Title: HS2ST1 Heparan sulfate 2-O-sulfotransferase 1, Homo sapiens (entries 1 to 274 of 549)

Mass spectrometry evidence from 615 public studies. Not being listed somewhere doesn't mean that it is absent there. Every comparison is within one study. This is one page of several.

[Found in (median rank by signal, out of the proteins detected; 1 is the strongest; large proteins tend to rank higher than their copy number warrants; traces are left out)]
Burkitt lymphoma tumor: #310 of 4900 (1 study)
cytotrophoblast progenitor cells: #740 of 2900 (1 study)
EBC-1 cells: #1200 of 7100 (1 study)
RD cells (Homo sapiens with Enterovirus A71): #760 of 2600 (1 study)
OV231 cells: #1300 of 7200 (1 study)
myotubes: #830 of 2500 (1 study)
Huh7 cells (Homo sapiens with SARS coronavirus): #1500 of 6500 (1 study)
SK-MEL-147 cells: #1700 of 8000 (1 study)
hepatic stellate cells: #1600 of 6400 (1 study)
granulosa cells: #1200 of 4000 (4 studies, 860 to 2000)
A431 cells: #1800 of 8000 (2 studies, 820 to 2700)
HEL cells: #1500 of 5500 (1 study)
Huh7 cells (Homo sapiens with Dengue virus): #930 of 1800 (1 study)
HMy2.C1R cells: #1900 of 7700 (1 study)
MO3.13 cells: #1300 of 3200 (1 study)
HepG2 cells: #1800 of 6400 (18 studies, middle half 1500 to 2200)
1411H cells: #1100 of 2100 (1 study)
OE33 cells: #1800 of 5500 (1 study)
temporal artery: #1600 of 4200 (1 study)
PEO1 cells: #1900 of 6300 (1 study)
articular chondrocytes: #2000 of 7200 (1 study)
Calu-3 cells: #2100 of 7400 (2 studies, 2000 to 2200)
THP-1 cells (Homo sapiens with Mycobacterium marinum): #1300 of 3100 (1 study)
liver sinusoidal endothelial cells: #2000 of 6800 (1 study)
HepAD38 cells: #1600 of 4400 (1 study)
Merkel cell carcinoma xenograft tumor (Homo sapiens with Mus musculus): #2600 of 11000 (1 study)
iPSC-derived cardioids: #1700 of 4600 (1 study)
Huh7 cells (Homo sapiens with Severe acute respiratory syndrome coronavirus 2): #2200 of 7600 (1 study)
Huh7 cells: #2200 of 7400 (9 studies, middle half 2000 to 2900)
MNT-1 cells: #2000 of 5800 (2 studies, 1500 to 2400)
Calu-3 cells (Homo sapiens with Severe acute respiratory syndrome coronavirus 2): #2200 of 7400 (4 studies, 1400 to 2900)
valve interstitial cells: #2200 of 7600 (1 study)
BLM cells: #2300 of 7700 (1 study)
NUGC-4 cells: #1300 of 2300 (1 study)
THP-1 macrophages: #2000 of 5500 (7 studies, 940 to 2900)
KM12 cells: #2200 of 6700 (1 study)
SNU-C5 cells (Homo sapiens with Escherichia coli): #2600 of 9100 (1 study)
astrocytes (Homo sapiens with Human immunodeficiency virus 1 with Severe acute respiratory syndrome coronavirus 2): #2000 of 5600 (1 study)
occipital artery: #1800 of 4200 (1 study)
RC-K8 cells: #2400 of 7800 (1 study)
neural stem cells: #2500 of 8400 (2 studies, 2200 to 2800)
iPSC-derived cardiac cells: #2300 of 6800 (1 study)
SU.86.86 cells: #2400 of 7900 (1 study)
Huh7 cells (Homo sapiens with MERS coronavirus): #2300 of 6900 (1 study)
SaOS-2 cells: #2000 of 5400 (2 studies, 1500 to 2600)
SK-MEL-28 cells: #2300 of 7000 (2 studies, 2100 to 2600)
RH36 cells: #1800 of 4300 (1 study)
SNU-C5 cells: #2500 of 8000 (1 study)
pheochromocytoma cells: #1700 of 3600 (1 study)
iPSC-derived endothelial cells: #2300 of 6700 (1 study)
renal proximal tubular epithelial cells (Homo sapiens with BK polyomavirus): #2300 of 6400 (1 study)
3D bone model: #1700 of 3300 (1 study)
DAOY cells: #2200 of 5900 (2 studies, 1900 to 2600)
293T cells: #2500 of 7600 (1 study)
Huh7 cells (Homo sapiens with Zika virus): #1200 of 1800 (1 study)
MKN45 cells: #1400 of 2400 (1 study)
Huh7 cells (Homo sapiens with Poliovirus): #1200 of 1800 (1 study)
OECM-1 cells: #2400 of 6700 (1 study)
renal proximal tubular epithelial cells: #2300 of 6400 (1 study)
JJN-3 cells: #2700 of 8400 (1 study)
293T cells (Homo sapiens with Severe acute respiratory syndrome coronavirus 2): #2600 of 7600 (1 study)
NCI-H660 cells: #2900 of 9500 (1 study)
RD cells: #2600 of 7700 (2 studies, 1900 to 3400)
NCI-H1650 cells: #1700 of 3300 (1 study)
exocrine pancreas: #2300 of 5800 (2 studies, 2200 to 2400)
stem cell-derived cardiomyocyte aggregates: #1900 of 4000 (1 study)
NCI-H1975 cells: #2700 of 7900 (1 study)
LX-2 cells: #2600 of 7300 (2 studies, 1600 to 3600)
retinal pigment epithelium: #2500 of 7100 (1 study)
astrocytes (Homo sapiens with Severe acute respiratory syndrome coronavirus 2): #2300 of 5600 (1 study)
monocyte-derived macrophages: #2300 of 5800 (5 studies, 1300 to 3300)
Ewing sarcoma cells: #2600 of 7300 (1 study)
ovarian clear cell carcinoma cells: #2400 of 6100 (1 study)
KM12SM cells: #2500 of 6700 (1 study)
microglia: #2600 of 7200 (1 study)
BT-549 cells: #2400 of 5900 (4 studies, 1300 to 3900)
RERF-LC-KJ cells: #1800 of 3300 (1 study)
GP2d cells: #2500 of 6200 (1 study)
NCI-H838 cells: #1800 of 3100 (1 study)
adrenal gland: #2500 of 6300 (3 studies, 2300 to 2900)
Panc 10.05 cells: #2300 of 5500 (1 study)
BT-20 cells: #2900 of 8100 (1 study)
patient-derived glioblastoma cells: #2000 of 4100 (1 study)
OE19 cells: #1800 of 3200 (1 study)
N/TERT-1 keratinocytes: #2700 of 6900 (1 study)
kidney: #2600 of 6400 (1 study)
HAP1 cells: #2700 of 7100 (10 studies, middle half 2500 to 3500)
astrocytes: #2200 of 4800 (2 studies)
iPSC-derived podocytes: #1900 of 3400 (1 study)
dermal fibroblasts: #2600 of 6400 (3 studies, 2300 to 4500)
THP-1 macrophages (Homo sapiens with Vaccinia virus): #2700 of 7200 (1 study)
KM12C cells: #2700 of 6800 (1 study)
myospheres: #1600 of 2500 (1 study)
NCH82 cells: #1700 of 2600 (1 study)
1321N1 cells: #3400 of 11000 (1 study)
HCCLM3 cells: #2500 of 5800 (1 study)
low-grade serous ovarian cancer cells: #1900 of 3400 (1 study)
CHLA-266 cells: #1700 of 2700 (1 study)
bone marrow plasma cells: #2200 of 4400 (2 studies, 1100 to 3300)
iPSC-derived midbrain progenitor cells: #2700 of 6700 (1 study)
COR-L24 cells: #3100 of 8500 (1 study)
pancreatic islets: #2500 of 5800 (2 studies, 2100 to 3000)
SET-2 cells: #2600 of 5900 (1 study)
iPSC-derived macrophages: #2400 of 5300 (3 studies, 1300 to 3500)
K562 cells: #2800 of 7000 (15 studies, middle half 2700 to 3700)
A549 cells (Homo sapiens with Influenza A virus): #3100 of 8600 (3 studies, 2900 to 3300)
prostate cancer cells: #3100 of 8400 (2 studies, 3000 to 3200)
UT-7 cells: #2600 of 5900 (1 study)
Caco-2 cells (Homo sapiens with Severe acute respiratory syndrome coronavirus 2): #2700 of 6300 (2 studies, 2400 to 3000)
SF188 cells: #1800 of 2800 (1 study)
IMR-90 cells: #2900 of 7500 (1 study)
cultured cancer cells: #3100 of 8300 (1 study)
neural stem cell spheroids: #1800 of 2600 (1 study)
iPSC-derived cortical neurons: #2500 of 5500 (2 studies, 2100 to 3000)
D283 Med cells: #3400 of 9600 (1 study)
VL-17A cells: #2700 of 6100 (1 study)
PNT1A cells: #2500 of 5300 (1 study)
SNU-387 cells: #2800 of 6300 (2 studies, 2500 to 3000)
Ishikawa cells: #2900 of 6800 (1 study)
fibroblasts: #2600 of 5700 (4 studies, 2000 to 3900)
SEM cells: #3100 of 8100 (1 study)
MDA-MB-415 cells: #2200 of 4000 (1 study)
induced hepatocytes: #2700 of 5900 (1 study)
OVCAR-3 cells: #3300 of 8700 (2 studies, 1900 to 4600)
iPSC-derived midbrain dopaminergic neurons: #2900 of 6800 (2 studies, 2300 to 3500)
lung tumor: #2700 of 5900 (2 studies, 2400 to 3000)
T47D cells: #2800 of 6400 (2 studies, 2400 to 3300)
bone marrow mesenchymal stem cells: #2600 of 5500 (2 studies, 2000 to 3300)
NALM-6 cells: #3200 of 8100 (1 study)
osteosarcoma cells: #3000 of 7100 (1 study)
Ramos cells: #2700 of 5500 (4 studies, 2300 to 2700)
cholangiocytes: #3100 of 7500 (1 study)
tumor pericytes: #2700 of 5600 (1 study)
KG-1a cells: #2800 of 6000 (1 study)
HUVEC-CS cells: #2800 of 5900 (1 study)
cultured adipocytes: #2800 of 6000 (1 study)
H1299 cells: #3100 of 7300 (3 studies, 930 to 4300)
lentoid bodies: #3400 of 8700 (1 study)
HT-29 cells: #3100 of 7100 (6 studies, 2000 to 4700)
gastric cancer cell lines: #3100 of 7500 (1 study)
brain endothelial cells: #3300 of 8500 (1 study)
OCI-Ly1 cells: #3200 of 7900 (1 study)
iPSC-derived cardiomyocytes: #2900 of 6400 (4 studies, 2000 to 3700)
blood outgrowth endothelial cells: #3300 of 8300 (1 study)
HSMM-C3 cells: #2300 of 4100 (1 study)
bile duct: #2500 of 4600 (1 study)
EA.hy926 cells: #3200 of 7900 (2 studies, 3000 to 3500)
aortic endothelial cells: #3400 of 8600 (1 study)
neural progenitor cells: #3200 of 7300 (3 studies, 1700 to 3700)
giant cell tumor of bone cells: #3100 of 7000 (1 study)
H226 cells: #2100 of 3100 (1 study)
MDA-MB-231 cells: #2800 of 5700 (20 studies, middle half 2600 to 3000)
prostate cancer organoids: #3100 of 7100 (1 study)
BT40 cells: #2500 of 4600 (1 study)
Flp-In 293 cells: #3300 of 7700 (1 study)
kidney endothelial cells: #3400 of 8500 (1 study)
MelJuSo cells: #3100 of 6700 (1 study)
Caco-2 cells: #2700 of 5200 (5 studies, 1400 to 3200)
Hs 578T cells: #2800 of 5600 (2 studies, 2400 to 3300)
LGG275 astrocytoma cells: #2700 of 5300 (1 study)
iPSC-derived astrocytes: #3100 of 6800 (4 studies, 2500 to 4100)
TIG-3 cells: #3100 of 6700 (1 study)
Flp-In T-REx 293 cells: #3400 of 8300 (1 study)
HEL92.1.7 cells: #2900 of 5800 (1 study)
ME-1 cells: #2900 of 5800 (1 study)
KG-1 cells: #2900 of 6000 (1 study)
TEX cells: #3100 of 6800 (1 study)
NLF cells: #2300 of 3600 (1 study)
bone marrow stromal stem cells: #2300 of 3700 (1 study)
HL-60 cells: #2900 of 5700 (3 studies, 2300 to 3000)
LOUCY cells: #2300 of 3600 (1 study)
HEK293 cells: #3200 of 7100 (30 studies, middle half 2900 to 3700)
PEER cells: #2200 of 3400 (1 study)
DKFZ-BT66 cells: #2900 of 5700 (1 study)
mature monocyte-derived dendritic cells (Homo sapiens with human herpesvirus 1): #2400 of 3800 (1 study)
SW1463 cells: #3600 of 8600 (1 study)
mesenchymal stem cells: #2700 of 4800 (2 studies, 1700 to 3600)
MCF-7 cells: #3300 of 7200 (13 studies, middle half 2800 to 4000)
KARPAS-45 cells: #2200 of 3400 (1 study)
pancreatic duct-like organoids: #2500 of 4200 (1 study)
umbilical vein endothelial cells: #3100 of 6200 (2 studies, 2700 to 3400)
bladder cancer cell lines: #2700 of 4900 (1 study)
SUM159PT cells: #3100 of 6400 (1 study)
pancreatic cancer cells: #3100 of 6300 (3 studies, 2300 to 4100)
cardiac microtissue: #2200 of 3300 (1 study)
A549 cells (Homo sapiens with Simian adenovirus Y25 with Severe acute respiratory syndrome coronavirus 2): #3100 of 6400 (1 study)
LS174T cells: #3000 of 6000 (1 study)
lung endothelial cells: #3600 of 8500 (1 study)
liver endothelial cells: #3600 of 8400 (1 study)
HCC1937 cells: #2500 of 4100 (1 study)
lung: #3700 of 8800 (1 study)
DLD-1 cells: #3500 of 7800 (4 studies, 2700 to 4900)
cancer-associated fibroblasts: #3200 of 6400 (1 study)
acute myeloid leukemia cells: #2600 of 4300 (1 study)
TT cells: #3600 of 8100 (1 study)
A549 cells: #3400 of 7200 (19 studies, middle half 3200 to 4100)
intestinal organoid monolayers (Homo sapiens with microbial community): #3200 of 6300 (1 study)
C3A cells: #2300 of 3400 (1 study)
A673 cells: #3000 of 5900 (2 studies, 2600 to 3500)
AMO-1 cells: #2900 of 5300 (1 study)
osteoblasts: #3300 of 7100 (1 study)
skin fibroblasts: #3300 of 6700 (2 studies, 2000 to 4500)
MM.1S cells: #3100 of 5900 (5 studies, 2500 to 4600)
Kasumi-1 cells: #2900 of 5200 (2 studies, 2800 to 2900)
HT-1080 cells: #3700 of 8500 (2 studies, 3000 to 4400)
brain organoids (Homo sapiens with Oropouche virus): #2900 of 5200 (1 study)
iPSC-derived neuronal cells: #3500 of 7600 (1 study)
skeletal muscle myotubes: #2400 of 3600 (1 study)
cerebral organoids: #3400 of 7200 (4 studies, 2900 to 4200)
THP-1 cells: #2800 of 4600 (6 studies, 680 to 3800)
NB1 cells: #3700 of 8300 (2 studies, 2800 to 4600)
HEK293T cells: #3200 of 6400 (21 studies, middle half 2900 to 4000)
colorectal tumor: #3600 of 8000 (2 studies, 3000 to 4300)
LS180 cells: #4200 of 11000 (1 study)
double-positive cells: #3100 of 5800 (1 study)
HUVEC: #3700 of 8500 (3 studies, 3400 to 4800)
PL-21 cells: #3100 of 5700 (1 study)
iPSC-derived microglia: #2800 of 4500 (2 studies, 1300 to 4200)
GAMG cells: #3400 of 7000 (2 studies, 3200 to 3600)
iPSC-derived neurons: #3600 of 7500 (4 studies, 3000 to 4600)
MEG-01 cells: #3500 of 7300 (2 studies, 3400 to 3600)
U251 cells: #3300 of 6600 (2 studies, 3300 to 3400)
cardiac endothelial cells: #3800 of 8400 (1 study)
urothelial tumoroids: #2500 of 3800 (1 study)
U-937 cells: #3300 of 6400 (3 studies, 3000 to 4300)
endothelial colony forming cells: #3800 of 8300 (1 study)
SW480 cells: #3600 of 7700 (4 studies, 3000 to 5800)
liver spheroids: #3200 of 5900 (1 study)
UM-UC-3 cells: #3000 of 5200 (1 study)
CCRF-CEM cells: #2500 of 3600 (1 study)
HEK293 Flp-In cells: #3800 of 8400 (1 study)
neurons: #3200 of 5800 (1 study)
OV81.2 cells: #3500 of 7200 (1 study)
colon organoids: #3600 of 7500 (1 study)
cancer cell lines: #3500 of 6900 (2 studies, 3100 to 3900)
BE(2)-C cells: #3600 of 7400 (1 study)
diffuse intrinsic pontine glioma cells: #2600 of 3800 (1 study)
MCF7 and T47D cells: #3600 of 7400 (1 study)
MIA PaCa-2 cells: #3400 of 6400 (6 studies, 2300 to 4000)
AML cells: #3200 of 5800 (2 studies, 3100 to 3400)
dermal lymphatic endothelial cells: #2900 of 4600 (1 study)
1BR3-hTERT cells: #3600 of 7400 (1 study)
OVCAR-8 cells: #3400 of 6300 (2 studies, 3200 to 3500)
patient-derived tumoroids: #3500 of 6600 (1 study)
proximal tubular epithelial cells: #3400 of 6400 (1 study)
pericytes (Homo sapiens with Severe acute respiratory syndrome coronavirus 2): #3400 of 6500 (1 study)
T24 cells: #3800 of 7700 (2 studies, 3600 to 3900)
A2780 cells: #3700 of 7600 (2 studies, 3300 to 4200)
pericytes (Homo sapiens with Human immunodeficiency virus 1 with Severe acute respiratory syndrome coronavirus 2): #3500 of 6500 (1 study)
KYSE-270 cells: #3900 of 8300 (1 study)
RKO cells: #3500 of 6300 (2 studies, 3400 to 3600)
NB4 cells: #3400 of 6000 (1 study)
colorectal cancer organoids: #3500 of 6300 (2 studies, 3300 to 3700)
HK-2 cells: #3000 of 4600 (2 studies)
cortical organoids: #3100 of 4900 (4 studies, 2300 to 3800)
Capan-2 cells: #3100 of 4900 (1 study)
CD4+ T cells: #3900 of 7700 (2 studies, 2900 to 4900)
glioma stem cells: #4100 of 8500 (2 studies, 3700 to 4500)
cardiac organoids: #3300 of 5200 (2 studies, 2700 to 3800)
SKM-1 cells: #3500 of 6000 (1 study)
OCI-AML5 cells: #3400 of 5900 (1 study)
pericytes: #3600 of 6500 (1 study)
colon mucosa: #3200 of 4900 (1 study)
SK-N-SH cells (Homo sapiens with Severe acute respiratory syndrome coronavirus 2): #3100 of 4600 (1 study)
MRC-5 cells (Homo sapiens with Simian adenovirus Y25 with Severe acute respiratory syndrome coronavirus 2): #3500 of 5900 (1 study)
enteroids: #3600 of 6300 (1 study)
fibroblasts (Homo sapiens with human cytomegalovirus): #3700 of 6600 (1 study)
brain microvascular endothelial cells: #3700 of 6500 (2 studies, 3100 to 4200)
SK-N-BE(2)-C cells: #3100 of 4700 (1 study)
LM3 cells: #3300 of 5300 (1 study)
T-REx-293 cells: #3800 of 7100 (2 studies, 3600 to 4000)
kidney tubular epithelial cells: #4400 of 9200 (1 study)
Jurkat cells: #3900 of 7500 (9 studies, middle half 2400 to 4100)
fibroblasts (Homo sapiens with Human betaherpesvirus 5): #3800 of 6900 (1 study)